== APLP2 (Uncharacterized protein) in Bos taurus ==

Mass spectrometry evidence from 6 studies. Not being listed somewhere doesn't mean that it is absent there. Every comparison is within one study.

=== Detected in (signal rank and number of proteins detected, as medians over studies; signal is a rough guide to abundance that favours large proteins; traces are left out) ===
• vitreous humor; rank 26 of 1200 (1 study)
• arcuate nucleus; rank 2000 of 4300 (1 study)
• kidney; rank 2300 of 5200 (1 study)
• testis; rank 2200 of 4400 (1 study)
• anterior pituitary; rank 2200 of 3800 (1 study)
• granulosa cells; rank 2800 of 4100 (1 study)

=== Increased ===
• anterior pituitary gland of 21-week-old Angus heifer calves | high plane of nutrition vs moderate plane of nutrition | 1.7x (n=12)